## Homo sapiens KLHL25 Kelch-like protein 25 [Q9H0H3]

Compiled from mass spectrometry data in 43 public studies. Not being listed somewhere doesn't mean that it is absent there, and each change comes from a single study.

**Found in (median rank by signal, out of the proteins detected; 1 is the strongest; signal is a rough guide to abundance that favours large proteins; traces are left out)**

- lymphoma cell lines  no. 890 of 9100 (1 study)
- blastocyst  no. 1700 of 5800 (1 study)
- germinal vesicle oocytes  no. 2000 of 6000 (1 study)
- 2-cell embryo  no. 2300 of 6100 (1 study)
- embryoid bodies  no. 4200 of 9500 (1 study)
- IMR-90 cells  no. 3700 of 7500 (1 study)
- D283 Med cells  no. 4700 of 9600 (1 study)
- blood outgrowth endothelial cells  no. 4400 of 8300 (1 study)
- induced pluripotent stem cells  no. 4600 of 8800 (4 studies, 4300 to 5100)
- LGG275 astrocytoma cells  no. 3600 of 5300 (1 study)
- differentiated neural progenitor cells  no. 3800 of 5900 (1 study)
- liver endothelial cells  no. 4900 of 8400 (1 study)
- SW620 cells  no. 4600 of 7200 (1 study)
- foreskin fibroblasts  no. 5100 of 8800 (1 study)
- T-REx-293 cells  no. 5200 of 8900 (1 study)
- iPSC-derived astrocytes (Homo sapiens with JC polyomavirus)  no. 4900 of 7600 (1 study)
- cardiac endothelial cells  no. 5300 of 8400 (1 study)
- brain endothelial cells  no. 5400 of 8500 (1 study)
- iPSC-derived neural cells  no. 5400 of 8300 (1 study)
- kidney endothelial cells  no. 5500 of 8500 (1 study)
- lung endothelial cells  no. 5500 of 8500 (1 study)
- aortic endothelial cells  no. 5500 of 8600 (1 study)
- MCF7 cells  no. 5600 of 8600 (1 study)
- embryonic stem cells  no. 5900 of 9000 (1 study)
- prostate cancer cells  no. 6100 of 9600 (1 study)
- SH-SY5Y cells  no. 6000 of 9400 (3 studies, 4900 to 6500)
- HUVEC  no. 5800 of 8500 (1 study)
- MAST109 cells  no. 5900 of 8700 (1 study)
- U2OS cells  no. 6300 of 9300 (2 studies, 5900 to 6600)
- iPSC-derived cardiomyocytes  no. 7700 of 11000 (1 study)

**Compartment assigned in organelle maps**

- cytosol  HEK293 cells

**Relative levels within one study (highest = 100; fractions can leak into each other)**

- HCC1187 cells 100, MCF7 cells 94, HCC1569 cells 82, SK-BR-3 cells 78, down to HCC1937 cells 54
- MCF7 cells 100, T47D cells 84, HCC1419 cells 73, CAL-51 cells 65, down to HCC38 cells 48

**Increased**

- 5 µM FRB44 vs untreated [patient-derived GNS166 glioma stem cells cultured as adherent neural stem cell cultures]: 1.5x (n=4)
- 5 µM FRB56 vs untreated [patient-derived GNS166 glioma stem cells cultured as adherent neural stem cell cultures]: 1.6x (n=4)
- auxin-induced UPF1 depletion (15 h) vs DMSO [human HCT116 cells with auxin-inducible degron-tagged UPF1]: 2.1x (n=5)
- auxin-induced UPF1 depletion (18 h) vs DMSO [human HCT116 cells with auxin-inducible degron-tagged UPF1]: 2x (n=5)
- auxin-induced UPF1 depletion (24 h) vs DMSO [human HCT116 cells with auxin-inducible degron-tagged UPF1]: 2.7x (n=4)
- MLN4924 (2 µM, 24 h) vs DMSO [human HEK293T cells]: 2.2x (n=3)
- elesclomol with CuCl2 vs vehicle (DMSO) [human HT-1080 fibrosarcoma cells]: 1.6x (n=3)
- day 1 vs day 0 of neuronal differentiation [H9 human embryonic stem cells differentiating into induced neurons by NGN2 induction]: 2x (n=2)
- day 2 vs day 0 of neuronal differentiation [H9 human embryonic stem cells differentiating into induced neurons by NGN2 induction]: 2.2x (n=2)
- day 4 vs day 0 of neuronal differentiation [H9 human embryonic stem cells differentiating into induced neurons by NGN2 induction]: 1.3x (n=2)
- day 6 vs day 0 of neuronal differentiation [H9 human embryonic stem cells differentiating into induced neurons by NGN2 induction]: 1.5x (n=2); this study has 4 more such comparisons
- day 7 of neuronal induction vs undifferentiated iPSCs [human iPSC-derived cells carrying doxycycline-inducible NGN2, cultured feeder-free]: 1.5x (n=3)
- day 14 of neuronal induction vs undifferentiated iPSCs [human iPSC-derived cells carrying doxycycline-inducible NGN2, cultured feeder-free]: 2x (n=3)
- iPSC 201B7 vs parental dermal fibroblasts [human induced pluripotent stem cells 201B7 vs human dermal fibroblasts HDF1388 in culture]: quantified only in iPSC (n=3)
- day 3 of neuronal differentiation vs undifferentiated iPSCs [human KOLF2.1J iPSCs differentiated into neurons in culture]: 2.7x (n=5)
- day 3 vs day 0 of neuronal induction, 2D culture [human ReNcell neural stem cells differentiated into neurons]: 1.7x (n=2)
- day 8 vs day 0 of neuronal induction, 2D culture [human ReNcell neural stem cells differentiated into neurons]: 2x (n=2)
- day 18 vs day 0 of neuronal induction, 2D culture [human ReNcell neural stem cells differentiated into neurons]: 1.6x (n=2)
- day 3 vs day 0 of neuronal induction, 3D culture [human ReNcell neural stem cells differentiated into neurons]: 1.8x (n=2); this study has 2 more such comparisons
- rosiglitazone vs DMSO (4 days) [in vitro differentiated human SGBS adipocytes]: 3.2x (n=4)
- 10 µM TBBPS vs DMSO (4 days) [in vitro differentiated human SGBS adipocytes]: 3.4x (n=4)
- 10 µM TCBPS vs DMSO (4 days) [in vitro differentiated human SGBS adipocytes]: 2.7x (n=4)
- rosiglitazone vs DMSO (8 days) [in vitro differentiated human SGBS adipocytes]: 4.7x (n=3); this study has 2 more such comparisons

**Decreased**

- FBL knockdown vs scrambled control, 48 h [cultured human cells]: 1.3x (n=3)
- embryoid body differentiation vs undifferentiated stem cells [embryoid bodies differentiated from human H9 embryonic stem cells vs human H9 embryonic stem cells]: 1.4x (n=3)
- embryoid body differentiation vs undifferentiated stem cells [embryoid bodies differentiated from human HS980 embryonic stem cells vs human HS980 embryonic stem cells]: 1.5x (n=3)
- day 17 of differentiation vs day 0 [human induced pluripotent stem cells differentiated into keratinocytes in culture]: 3.1x (n=5)
- 10 µM TBBPA vs DMSO (8 days) [in vitro differentiated human SGBS adipocytes]: 2.5x (n=4)
- 10 µM TCBPA vs DMSO (8 days) [in vitro differentiated human SGBS adipocytes]: 1.5x (n=4)
- differentiation for 10 days vs undifferentiated, wild type [human SH-SY5Y neuroblastoma cells]: 1.6x (n=3)
- 2% DMSO vs N2B27 medium without DMSO [human naive pluripotent stem cells differentiated in 2D culture toward trophectoderm]: 1.9x
- temozolomide for 6 days vs untreated [human U251 glioblastoma cells under continuous temozolomide treatment]: quantified only in Day 0 (n=5)
- temozolomide for 10 days vs untreated [human U251 glioblastoma cells under continuous temozolomide treatment]: 1.7x (n=5)
- EL133 vs DMSO [human U2OS cells]: 2.3x (n=4)
- Bardoxolone vs DMSO [human U2OS cells]: 2.2x (n=4)

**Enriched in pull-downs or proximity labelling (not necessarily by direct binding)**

- ubiquitin pull-down vs empty beads [Strep-Tactin pull-downs from human HEK293T cell lysate]: quantified only in ubiquitin (n=3)
- Strep-tagged ubiquitin pull-down vs empty beads [Strep-Tactin pull-downs from human HEK293T whole cell extract]: quantified only in Ub wild type (n=3)
- FLAG-STREP-Elongin-C/MYC-Elongin-B pull-down vs FLAG-STREP empty vector pull-down [anti-FLAG/STREP affinity purifications from human HEK293T cells]: quantified only in Elongin-C bait (n=3)
- HA-NUDCD3 wild-type pull-down vs empty vector [anti-HA pull-downs from human MOLT4 cells transduced with empty vector or HA-tagged NUDCD3]: quantified only in WT NUDCD3 (n=3)